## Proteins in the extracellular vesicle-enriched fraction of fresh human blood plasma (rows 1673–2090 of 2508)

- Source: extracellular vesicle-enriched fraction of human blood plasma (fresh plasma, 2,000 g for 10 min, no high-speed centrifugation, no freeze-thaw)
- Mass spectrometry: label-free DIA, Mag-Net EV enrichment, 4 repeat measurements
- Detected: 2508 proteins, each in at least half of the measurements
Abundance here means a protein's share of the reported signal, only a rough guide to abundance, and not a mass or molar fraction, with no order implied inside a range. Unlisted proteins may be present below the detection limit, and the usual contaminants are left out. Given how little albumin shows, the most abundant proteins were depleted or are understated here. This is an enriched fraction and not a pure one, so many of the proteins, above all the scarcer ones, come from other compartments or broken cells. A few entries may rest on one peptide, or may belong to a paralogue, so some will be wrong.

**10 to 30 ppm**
gene	protein id	description
ABCC1	P33527	Multidrug resistance-associated protein 1
ABLIM3	O94929	Actin-binding LIM protein 3
ADCY6	O43306	Adenylate cyclase type 6
ADSL	P30566	Adenylosuccinate lyase
AGPAT2	O15120	1-acyl-sn-glycerol-3-phosphate acyltransferase beta
AGRN	O00468	Agrin
AGTRAP	Q6RW13	Type-1 angiotensin II receptor-associated protein
AHCY	P23526	Adenosylhomocysteinase
ALDH6A1	Q02252	Methylmalonate-semialdehyde/malonate-semialdehyde dehydrogenase [acylating], mitochondrial
ALDH9A1	P49189	4-trimethylaminobutyraldehyde dehydrogenase
ANK3	Q12955	Ankyrin-3
APPL1	Q9UKG1	DCC-interacting protein 13-alpha
APRT	P07741	Adenine phosphoribosyltransferase
ARHGAP21	Q5T5U3	Rho GTPase-activating protein 21
ARL8A	Q96BM9	ADP-ribosylation factor-like protein 8A
ASL	P04424	Argininosuccinate lyase
ATG3	Q9NT62	Ubiquitin-like-conjugating enzyme ATG3
ATP13A1	Q9HD20	Endoplasmic reticulum transmembrane helix translocase
B2M	P61769	Beta-2-microglobulin
BANF1	O75531	Barrier-to-autointegration factor
BCL2L1	Q07817	Bcl-2-like protein 1
BGN	P21810	Biglycan
BRCC3	P46736	Lys-63-specific deubiquitinase BRCC36
BRK1	Q8WUW1	Protein BRICK1
C3orf85	A0A1B0GTC6	Uncharacterized protein C3orf85
CAMP	P49913	Cathelicidin antimicrobial peptide
CARS2	Q9HA77	Probable cysteine--tRNA ligase, mitochondrial
CAST	P20810	Calpastatin
CBL	P22681	E3 ubiquitin-protein ligase CBL
CCDC43	Q96MW1	Coiled-coil domain-containing protein 43
CCT6B	Q92526	T-complex protein 1 subunit zeta-2
CD46	P15529	Membrane cofactor protein
CFHR5	Q9BXR6	Complement factor H-related protein 5
CHMP2A	O43633	Charged multivesicular body protein 2a
CHMP4B	Q9H444	Charged multivesicular body protein 4b
CLEC2L	P0C7M8	C-type lectin domain family 2 member L
COL5A3	P25940	Collagen alpha-3(V) chain
COL6A3	P12111	Collagen alpha-3(VI) chain
COPS5	Q92905	COP9 signalosome complex subunit 5
COX20	Q5RI15	Cytochrome c oxidase assembly protein COX20, mitochondrial
CRAT	P43155	Carnitine O-acetyltransferase
CTSA	P10619	Lysosomal protective protein
CYRIB	Q9NUQ9	CYFIP-related Rac1 interactor B
DARS2	Q6PI48	Aspartate--tRNA ligase, mitochondrial
DBT	P11182	Lipoamide acyltransferase component of branched-chain alpha-keto acid dehydrogenase complex, mitochondrial
DCAKD	Q8WVC6	Dephospho-CoA kinase domain-containing protein
DDX19A/DDX19B	Q9NUU7	ATP-dependent RNA helicase DDX19A
DDX3X	O00571	ATP-dependent RNA helicase DDX3X
DHRS7B	Q6IAN0	Dehydrogenase/reductase SDR family member 7B
DLST	P36957	Dihydrolipoyllysine-residue succinyltransferase component of 2-oxoglutarate dehydrogenase complex, mitochondrial
DNAJA1	P31689	DnaJ homolog subfamily A member 1
DUSP22	Q9NRW4	Dual specificity protein phosphatase 22
DYNC1I2	Q13409	Cytoplasmic dynein 1 intermediate chain 2
DYNC1LI1	Q9Y6G9	Cytoplasmic dynein 1 light intermediate chain 1
EFHD2	Q96C19	EF-hand domain-containing protein D2
EIF1AY/EIF1AX	O14602	Eukaryotic translation initiation factor 1A, Y-chromosomal
EIF2B5	Q13144	Translation initiation factor eIF2B subunit epsilon
EIF3F	O00303	Eukaryotic translation initiation factor 3 subunit F
ELOVL7	A1L3X0	Very long chain fatty acid elongase 7
EMC4	Q5J8M3	ER membrane protein complex subunit 4
EPB42	P16452	Protein 4.2
ERLIN2	O94905	Erlin-2
EXOC8	Q8IYI6	Exocyst complex component 8
F13B	P05160	Coagulation factor XIII B chain
FAF1	Q9UNN5	FAS-associated factor 1
FAM177A1	Q8N128	Protein FAM177A1
FAM91A1	Q658Y4	Protein FAM91A1
FARSA	Q9Y285	Phenylalanine--tRNA ligase alpha subunit
FBN1	P35555	Fibrillin-1
GALNT2	Q10471	Polypeptide N-acetylgalactosaminyltransferase 2
GNL1	P36915	Guanine nucleotide-binding protein-like 1
GSTA1/GSTA2/GSTA3/…	P08263	Glutathione S-transferase A1
GSTM1/GSTM4	P09488	Glutathione S-transferase Mu 1
HDLBP	Q00341	Vigilin
HNRNPK	P61978	Heterogeneous nuclear ribonucleoprotein K
HPRT1	P00492	Hypoxanthine-guanine phosphoribosyltransferase
IDH3A	P50213	Isocitrate dehydrogenase [NAD] subunit alpha, mitochondrial
IGHV2-70D	A0A0C4DH43	Immunoglobulin heavy variable 2-70D
IGLV10-54	A0A075B6I4	Immunoglobulin lambda variable 10-54
INHBE	P58166	Inhibin beta E chain
LAMC1	P11047	Laminin subunit gamma-1
LAMTOR3	Q9UHA4	Ragulator complex protein LAMTOR3
LDLRAP1	Q5SW96	Low density lipoprotein receptor adapter protein 1
LINC00597	Q9H2U6	Putative uncharacterized protein encoded by LINC00597
LPCAT3	Q6P1A2	Lysophospholipid acyltransferase 5
LRCH4	O75427	Leucine-rich repeat and calponin homology domain-containing protein 4
LRRC8D	Q7L1W4	Volume-regulated anion channel subunit LRRC8D
LYPLA2	O95372	Acyl-protein thioesterase 2
MAP1S	Q66K74	Microtubule-associated protein 1S
MARS1	P56192	Methionine--tRNA ligase, cytoplasmic
MGAT1	P26572	Alpha-1,3-mannosyl-glycoprotein 2-beta-N-acetylglucosaminyltransferase
MMP2	P08253	72 kDa type IV collagenase
MTCL2	O94964	Microtubule cross-linking factor 2
MYO1G	B0I1T2	Unconventional myosin-Ig
NHLRC2	Q8NBF2	NHL repeat-containing protein 2
NPEPPS	P55786	Puromycin-sensitive aminopeptidase
NUMB	P49757	Protein numb homolog
OSBPL8	Q9BZF1	Oxysterol-binding protein-related protein 8
PABPC1	P11940	Polyadenylate-binding protein 1
PAFAH1B1	P43034	Platelet-activating factor acetylhydrolase IB subunit beta
PCCB	P05166	Propionyl-CoA carboxylase beta chain, mitochondrial
PDK1	Q15118	[Pyruvate dehydrogenase (acetyl-transferring)] kinase isozyme 1, mitochondrial
PDZD8	Q8NEN9	PDZ domain-containing protein 8
PFAS	O15067	Phosphoribosylformylglycinamidine synthase
PKN1	Q16512	Serine/threonine-protein kinase N1
PPP1R2	P41236	Protein phosphatase inhibitor 2
PPP2R5A	Q15172	Serine/threonine-protein phosphatase 2A 56 kDa regulatory subunit alpha isoform
PRDX2	P32119	Peroxiredoxin-2
PRDX4	Q13162	Peroxiredoxin-4
PRKAB1	Q9Y478	5'-AMP-activated protein kinase subunit beta-1
PSMB10	P40306	Proteasome subunit beta type-10
PSMC6	P62333	26S proteasome regulatory subunit 10B
PSMD12	O00232	26S proteasome non-ATPase regulatory subunit 12
PSMD5	Q16401	26S proteasome non-ATPase regulatory subunit 5
PSMD8	P48556	26S proteasome non-ATPase regulatory subunit 8
RAB11FIP3	O75154	Rab11 family-interacting protein 3
RAB33A	Q14088	Ras-related protein Rab-33A
RAB37	Q96AX2	Ras-related protein Rab-37
RABEP2	Q9H5N1	Rab GTPase-binding effector protein 2
RANBP3	Q9H6Z4	Ran-binding protein 3
RAPGEF2	Q9Y4G8	Rap guanine nucleotide exchange factor 2
RETREG3	Q86VR2	Reticulophagy regulator 3
RIN3	Q8TB24	Ras and Rab interactor 3
RNF213	Q63HN8	E3 ubiquitin-protein ligase RNF213
RPL10A	P62906	Large ribosomal subunit protein uL1
RPL18	Q07020	Large ribosomal subunit protein eL18
RPL22	P35268	Large ribosomal subunit protein eL22
RPLP1	P05386	Large ribosomal subunit protein P1
RPS12	P25398	Small ribosomal subunit protein eS12
RPS18	P62269	Small ribosomal subunit protein uS13
RPS6KA3	P51812	Ribosomal protein S6 kinase alpha-3
RRAS	P10301	Ras-related protein R-Ras
RUVBL2	Q9Y230	RuvB-like 2
S100A9	P06702	Protein S100-A9
SAMM50	Q9Y512	Sorting and assembly machinery component 50 homolog
SCAMP3	O14828	Secretory carrier-associated membrane protein 3
SCYL1	Q96KG9	N-terminal kinase-like protein
SEC61B	P60468	Protein transport protein Sec61 subunit beta
SEC62	Q99442	Translocation protein SEC62
SEPTIN9	Q9UHD8	Septin-9
SERPINA5	P05154	Plasma serine protease inhibitor
SHROOM4	Q9ULL8	Protein Shroom4
SLC25A13	Q9UJS0	Electrogenic aspartate/glutamate antiporter SLC25A13, mitochondrial
SPATA31C1	P0DKV0	Spermatogenesis-associated protein 31C1
SPDYA	Q5MJ70	Speedy protein A
SPTLC1	O15269	Serine palmitoyltransferase 1
SQSTM1	Q13501	Sequestosome-1
SRSF1	Q07955	Serine/arginine-rich splicing factor 1
SRSF4	Q08170	Serine/arginine-rich splicing factor 4
SSH3	Q8TE77	Protein phosphatase Slingshot homolog 3
STRIP2	Q9ULQ0	Striatin-interacting protein 2
SV2A	Q7L0J3	Synaptic vesicle glycoprotein 2A
SYAP1	Q96A49	Synapse-associated protein 1
TACC3	Q9Y6A5	Transforming acidic coiled-coil-containing protein 3
TBC1D9B	Q66K14	TBC1 domain family member 9B
TESC	Q96BS2	Calcineurin B homologous protein 3
TGM2	P21980	Protein-glutamine gamma-glutamyltransferase 2
THBS2	P35442	Thrombospondin-2
THBS3	P49746	Thrombospondin-3
TMEM126A	Q9H061	Transmembrane protein 126A
TMEM128	Q5BJH2	Transmembrane protein 128
TMEM163	Q8TC26	Transmembrane protein 163
TMX3	Q96JJ7	Protein disulfide-isomerase TMX3
TOMM40	O96008	Mitochondrial import receptor subunit TOM40 homolog
TOR1AIP2	Q8NFQ8	Torsin-1A-interacting protein 2
TRIP10	Q15642	Cdc42-interacting protein 4
TSPAN5/TSPAN17	P62079	Tetraspanin-5
TTC27	Q6P3X3	Tetratricopeptide repeat protein 27
USP24	Q9UPU5	Ubiquitin carboxyl-terminal hydrolase 24
VARS1	P26640	Valine--tRNA ligase
VCAM1	P19320	Vascular cell adhesion protein 1
VKORC1L1	Q8N0U8	Vitamin K epoxide reductase complex subunit 1-like protein 1
VPS18	Q9P253	Vacuolar protein sorting-associated protein 18 homolog
VPS37B	Q9H9H4	Vacuolar protein sorting-associated protein 37B
VPS45	Q9NRW7	Vacuolar protein sorting-associated protein 45
XPNPEP1	Q9NQW7	Xaa-Pro aminopeptidase 1
ZW10	O43264	Centromere/kinetochore protein zw10 homolog

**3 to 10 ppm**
symbol	accession	protein
ABCD1	P33897	ATP-binding cassette sub-family D member 1
ABCE1	P61221	ATP-binding cassette sub-family E member 1
ACSL3	O95573	Fatty acid CoA ligase Acsl3
ADGRF5	Q8IZF2	Adhesion G protein-coupled receptor F5
ADRA2A	P08913	Alpha-2A adrenergic receptor
AKAP12	Q02952	A-kinase anchor protein 12
AKT2	P31751	RAC-beta serine/threonine-protein kinase
ALDH18A1	P54886	Delta-1-pyrroline-5-carboxylate synthase
ALDH3A2	P51648	Aldehyde dehydrogenase family 3 member A2
ANKRD28	O15084	Serine/threonine-protein phosphatase 6 regulatory ankyrin repeat subunit A
AP1G1	O43747	AP-1 complex subunit gamma-1
AP1S2	P56377	AP-1 complex subunit sigma-2
ARAF	P10398	Serine/threonine-protein kinase A-Raf
ARHGEF10	O15013	Rho guanine nucleotide exchange factor 10
ATIC	P31939	Bifunctional purine biosynthesis protein ATIC
ATP5PF	P18859	ATP synthase peripheral stalk subunit F6, mitochondrial
ATP5PO	P48047	ATP synthase peripheral stalk subunit OSCP, mitochondrial
AUP1	Q9Y679	Lipid droplet-regulating VLDL assembly factor AUP1
AVEN	Q9NQS1	Cell death regulator Aven
BAG5	Q9UL15	BAG family molecular chaperone regulator 5
BAIAP3	O94812	BAI1-associated protein 3
BLVRA	P53004	Biliverdin reductase A
BTD	P43251	Biotinidase
C10orf67	Q8IYJ2	Uncharacterized protein C10orf67, mitochondrial
C1QTNF3	Q9BXJ4	Complement C1q tumor necrosis factor-related protein 3
CA1	P00915	Carbonic anhydrase 1
CACYBP	Q9HB71	Calcyclin-binding protein
CALHM5	Q8N5C1	Calcium homeostasis modulator protein 5
CARD19	Q96LW7	Caspase recruitment domain-containing protein 19
CARMIL1	Q5VZK9	F-actin-uncapping protein LRRC16A
CC2D1B	Q5T0F9	Coiled-coil and C2 domain-containing protein 1B
CD93	Q9NPY3	Complement component C1q receptor
CD99L2	Q8TCZ2	CD99 antigen-like protein 2
CDH13	P55290	Cadherin-13
CEMIP	Q8WUJ3	Cell migration-inducing and hyaluronan-binding protein
CEP350	Q5VT06	Centrosome-associated protein 350
CLASP1	Q7Z460	CLIP-associating protein 1
CLASRP	Q8N2M8	CLK4-associating serine/arginine rich protein
CLCN7	P51798	H(+)/Cl(-) exchange transporter 7
CLSTN1	O94985	Calsyntenin-1
CMPK1	P30085	UMP-CMP kinase
COPS7A	Q9UBW8	COP9 signalosome complex subunit 7a
CPNE1	Q99829	Copine-1
CSPG4	Q6UVK1	Chondroitin sulfate proteoglycan 4
CTDSP1	Q9GZU7	Carboxy-terminal domain RNA polymerase II polypeptide A small phosphatase 1
CTDSPL	O15194	CTD small phosphatase-like protein
CTSF	Q9UBX1	Cathepsin F
DERL1	Q9BUN8	Derlin-1
DKK3	Q9UBP4	Dickkopf-related protein 3
DLD	P09622	Dihydrolipoyl dehydrogenase, mitochondrial
DLGAP4	Q9Y2H0	Disks large-associated protein 4
DNAJC13	O75165	DnaJ homolog subfamily C member 13
DOCK11	Q5JSL3	Dedicator of cytokinesis protein 11
DOCK5	Q9H7D0	Dedicator of cytokinesis protein 5
DOCK7	Q96N67	Dedicator of cytokinesis protein 7
DPYSL4	O14531	Dihydropyrimidinase-related protein 4
DTX3L	Q8TDB6	E3 ubiquitin-protein ligase DTX3L
EFEMP1	Q12805	EGF-containing fibulin-like extracellular matrix protein 1
EIF2B4	Q9UI10	Translation initiation factor eIF2B subunit delta
EIF3H	O15372	Eukaryotic translation initiation factor 3 subunit H
ETFDH	Q16134	Electron transfer flavoprotein-ubiquinone oxidoreductase, mitochondrial
EVI5L	Q96CN4	EVI5-like protein
EXOC2	Q96KP1	Exocyst complex component 2
EXOC3L2	Q2M3D2	Exocyst complex component 3-like protein 2
F2R	P25116	Proteinase-activated receptor 1
FABP5	Q01469	Fatty acid-binding protein 5
FCGBP	Q9Y6R7	IgGFc-binding protein
FIS1	Q9Y3D6	Mitochondrial fission 1 protein
FMR1	Q06787	Fragile X messenger ribonucleoprotein 1
FSTL1	Q12841	Follistatin-related protein 1
G3BP1	Q13283	Ras GTPase-activating protein-binding protein 1
GBE1	Q04446	1,4-alpha-glucan-branching enzyme
GHDC	Q8N2G8	GH3 domain-containing protein
GMPPA	Q96IJ6	Mannose-1-phosphate guanylyltransferase regulatory subunit alpha
GNB2	P62879	Guanine nucleotide-binding protein G(I)/G(S)/G(T) subunit beta-2
GNB4	Q9HAV0	Guanine nucleotide-binding protein subunit beta-4
GOLGA2	Q08379	Golgin subfamily A member 2
GOLIM4	O00461	Golgi integral membrane protein 4
GORASP2	Q9H8Y8	Golgi reassembly-stacking protein 2
GP6	Q9HCN6	Platelet glycoprotein VI
GSAP	A4D1B5	Gamma-secretase-activating protein
GSK3B	P49841	Glycogen synthase kinase-3 beta
HEATR5B	Q9P2D3	HEAT repeat-containing protein 5B
HEG1	Q9ULI3	Protein HEG homolog 1
HIBCH	Q6NVY1	3-hydroxyisobutyryl-CoA hydrolase, mitochondrial
HNRNPUL2	Q1KMD3	Heterogeneous nuclear ribonucleoprotein U-like protein 2
IDH1	O75874	Isocitrate dehydrogenase [NADP] cytoplasmic
IDH3B	O43837	Isocitrate dehydrogenase [NAD] subunit beta, mitochondrial
IGFBP4	P22692	Insulin-like growth factor-binding protein 4
IGHD	P01880	Immunoglobulin heavy constant delta
IGKJ4	A0A0A0MT69	Immunoglobulin kappa joining 4
IGKV3D-15	A0A087WSY6	Immunoglobulin kappa variable 3D-15
IMMT	Q16891	MICOS complex subunit MIC60
JAK1	P23458	Tyrosine-protein kinase JAK1
KANK2	Q63ZY3	KN motif and ankyrin repeat domain-containing protein 2
KDM3B	Q7LBC6	Lysine-specific demethylase 3B
KLC4	Q9NSK0	Kinesin light chain 4
KPNA3	O00505	Importin subunit alpha-4
KTN1	Q86UP2	Kinectin
LACTB	P83111	Serine beta-lactamase-like protein LACTB, mitochondrial
LRCH1	Q9Y2L9	Leucine-rich repeat and calponin homology domain-containing protein 1
LRP1B	Q9NZR2	Low-density lipoprotein receptor-related protein 1B
LSP1	P33241	Lymphocyte-specific protein 1
LSS	P48449	Lanosterol synthase
LTF	P02788	Lactotransferrin
LYZ	P61626	Lysozyme C
MADCAM1	Q13477	Mucosal addressin cell adhesion molecule 1
MAP2K3	P46734	Dual specificity mitogen-activated protein kinase kinase 3
MBOAT2	Q6ZWT7	Membrane-bound glycerophospholipid O-acyltransferase 2
MBOAT7	Q96N66	Membrane-bound acylglycerophosphatidylinositol O-acyltransferase MBOAT7
MICU1	Q9BPX6	Calcium uptake protein 1, mitochondrial
MMUT	P22033	Methylmalonyl-CoA mutase, mitochondrial
MOB1B/MOB1A	Q7L9L4	MOB kinase activator 1B
MPL	P40238	Thrombopoietin receptor
MPO	P05164	Myeloperoxidase
NDUFA2	O43678	NADH dehydrogenase [ubiquinone] 1 alpha subcomplex subunit 2
NDUFA5	Q16718	NADH dehydrogenase [ubiquinone] 1 alpha subcomplex subunit 5
NDUFA6	P56556	NADH dehydrogenase [ubiquinone] 1 alpha subcomplex subunit 6
NDUFB10	O96000	NADH dehydrogenase [ubiquinone] 1 beta subcomplex subunit 10
NDUFB4	O95168	NADH dehydrogenase [ubiquinone] 1 beta subcomplex subunit 4
NIPAL3	Q6P499	NIPA-like protein 3
NME2P1	O60361	Putative nucleoside diphosphate kinase
NSDHL	Q15738	Sterol-4-alpha-carboxylate 3-dehydrogenase, decarboxylating
OGA	O60502	Protein O-GlcNAcase
OPTN	Q96CV9	Optineurin
ORAI1	Q96D31	Calcium release-activated calcium channel protein 1
OSTC	Q9NRP0	Oligosaccharyltransferase complex subunit OSTC
OXR1	Q8N573	Oxidation resistance protein 1
P3H1	Q32P28	Prolyl 3-hydroxylase 1
PA2G4	Q9UQ80	Proliferation-associated protein 2G4
PAM	P19021	Peptidyl-glycine alpha-amidating monooxygenase
PANK4	Q9NVE7	4'-phosphopantetheine phosphatase
PAWR	Q96IZ0	PRKC apoptosis WT1 regulator protein
PDCL3	Q9H2J4	Phosducin-like protein 3
PDXDC1	Q6P996	Pyridoxal-dependent decarboxylase domain-containing protein 1
PEX11B	O96011	Peroxisomal membrane protein 11B
PFDN4	Q9NQP4	Prefoldin subunit 4
PIK3CB	P42338	Phosphatidylinositol 4,5-bisphosphate 3-kinase catalytic subunit beta isoform
PIK3CG	P48736	Phosphatidylinositol 4,5-bisphosphate 3-kinase catalytic subunit gamma isoform
PITRM1	Q5JRX3	Presequence protease, mitochondrial
PLAA	Q9Y263	Phospholipase A-2-activating protein
PNPLA6	Q8IY17	Patatin-like phospholipase domain-containing protein 6
POSTN	Q15063	Periostin
PPP1R12C	Q9BZL4	Protein phosphatase 1 regulatory subunit 12C
PPP6C	O00743	Serine/threonine-protein phosphatase 6 catalytic subunit
PRNP	P04156	Major prion protein
PRPS1	P60891	Ribose-phosphate pyrophosphokinase 1
PRPSAP1	Q14558	Phosphoribosyl pyrophosphate synthase-associated protein 1
PRRC2A	P48634	Protein PRRC2A
PRRC2C	Q9Y520	Protein PRRC2C
PSMD4	P55036	26S proteasome non-ATPase regulatory subunit 4
PTDSS2	Q9BVG9	Phosphatidylserine synthase 2
PTTG1IP	P53801	Pituitary tumor-transforming gene 1 protein-interacting protein
Q9UF83	Q9UF83	Uncharacterized protein DKFZp434B061
RAB30	Q15771	Ras-related protein Rab-30
RAB38	P57729	Ras-related protein Rab-38
RAB5A	P20339	Ras-related protein Rab-5A
RAB5B	P61020	Ras-related protein Rab-5B
RAB9A	P51151	Ras-related protein Rab-9A
RAD23A	P54725	UV excision repair protein RAD23 homolog A
RALA	P11233	Ras-related protein Ral-A
RANBP9	Q96S59	Ran-binding protein 9
RANGAP1	P46060	Ran GTPase-activating protein 1
RAP1GDS1	P52306	Rap1 GTPase-GDP dissociation stimulator 1
RCN2	Q14257	Reticulocalbin-2
RDH13	Q8NBN7	Retinol dehydrogenase 13
RDH14	Q9HBH5	Retinol dehydrogenase 14
REPS2	Q8NFH8	RalBP1-associated Eps domain-containing protein 2
RFTN1	Q14699	Raftlin
RHOF	Q9HBH0	Rho-related GTP-binding protein RhoF
RIMOC1	A6NDU8	RAB7A-interacting MON1-CCZ1 complex subunit 1
RPL6	Q02878	Large ribosomal subunit protein eL6
RPS4X	P62701	Small ribosomal subunit protein eS4, X isoform
RPS8	P62241	Small ribosomal subunit protein eS8
RPS9	P46781	Small ribosomal subunit protein uS4
RRBP1	Q9P2E9	Ribosome-binding protein 1
RSL1D1	O76021	Ribosomal L1 domain-containing protein 1
SCRN1	Q12765	Secernin-1
SDHB	P21912	Succinate dehydrogenase [ubiquinone] iron-sulfur subunit, mitochondrial
SEC24C	P53992	Protein transport protein Sec24C
SEC31A	O94979	Protein transport protein Sec31A
SET	Q01105	Protein SET
SFT2D3	Q587I9	Vesicle transport protein SFT2C
SGTA	O43765	Small glutamine-rich tetratricopeptide repeat-containing protein alpha
SIRT2	Q8IXJ6	NAD-dependent protein deacetylase sirtuin-2
SKIC2	Q15477	Superkiller complex protein 2
SLC7A5	Q01650	Large neutral amino acids transporter small subunit 1
SNAPIN	O95295	SNARE-associated protein Snapin
SNN	O75324	Stannin
SNX6	Q9UNH7	Sorting nexin-6
SPNS1	Q9H2V7	Protein spinster homolog 1
SPTAN1	Q13813	Spectrin alpha chain, non-erythrocytic 1
SRPRA	P08240	Signal recognition particle receptor subunit alpha
STAT5B	P51692	Signal transducer and activator of transcription 5B
STUM	Q69YW2	Protein stum homolog
STX12	Q86Y82	Syntaxin-12
SUCLG1	P53597	Succinate--CoA ligase [ADP/GDP-forming] subunit alpha, mitochondrial
SVIL	O95425	Supervillin
SYNCRIP	O60506	Heterogeneous nuclear ribonucleoprotein Q
SYPL1	Q16563	Synaptophysin-like protein 1
TAB1	Q15750	TGF-beta-activated kinase 1 and MAP3K7-binding protein 1
TACC2	O95359	Transforming acidic coiled-coil-containing protein 2
TAF5L	O75529	TAF5-like RNA polymerase II p300/CBP-associated factor-associated factor 65 kDa subunit 5L
TBC1D20	Q96BZ9	TBC1 domain family member 20
TBC1D5	Q92609	TBC1 domain family member 5
TBK1	Q9UHD2	Serine/threonine-protein kinase TBK1
TGOLN2	O43493	Trans-Golgi network integral membrane protein 2
TIMP1	P01033	Metalloproteinase inhibitor 1
TMEM184C	Q9NVA4	Transmembrane protein 184C
TMEM245	Q9H330	Transmembrane protein 245
TMEM41B	Q5BJD5	Transmembrane protein 41B
TMEM9B/TMEM9	Q9NQ34	Transmembrane protein 9B
TMTC3	Q6ZXV5	Protein O-mannosyl-transferase TMTC3
TMUB1	Q9BVT8	Transmembrane and ubiquitin-like domain-containing protein 1
TMX4	Q9H1E5	Thioredoxin-related transmembrane protein 4
TPP1	O14773	Tripeptidyl-peptidase 1
TRAPPC9	Q96Q05	Trafficking protein particle complex subunit 9
TRIOBP	Q9H2D6	TRIO and F-actin-binding protein
TSPAN33	Q86UF1	Tetraspanin-33
UACA	Q9BZF9	Uveal autoantigen with coiled-coil domains and ankyrin repeats
UBE2K	P61086	Ubiquitin-conjugating enzyme E2 K
UBE2L3	P68036	Ubiquitin-conjugating enzyme E2 L3
UBE2Z	Q9H832	Ubiquitin-conjugating enzyme E2 Z
UBE3C	Q15386	Ubiquitin-protein ligase E3C
UBE4A	Q14139	Ubiquitin conjugation factor E4 A
UBXN4	Q92575	UBX domain-containing protein 4
UPF1	Q92900	Regulator of nonsense transcripts 1
USP7	Q93009	Ubiquitin carboxyl-terminal hydrolase 7
VAC14	Q08AM6	Protein VAC14 homolog
VCAN	P13611	Versican core protein
VCPIP1	Q96JH7	Deubiquitinating protein VCPIP1
VPS50	Q96JG6	Syndetin
VPS53	Q5VIR6	Vacuolar protein sorting-associated protein 53 homolog
VSIR	Q9H7M9	V-type immunoglobulin domain-containing suppressor of T-cell activation
VTI1A	Q96AJ9	Vesicle transport through interaction with t-SNAREs homolog 1A
WASF1	Q92558	Actin-binding protein WASF1
WASHC2A/WASHC2C	Q641Q2	WASH complex subunit 2A
WBP2	Q969T9	WW domain-binding protein 2
WDFY1	Q8IWB7	WD repeat and FYVE domain-containing protein 1
WDR11	Q9BZH6	WD repeat-containing protein 11
XPO7	Q9UIA9	Exportin-7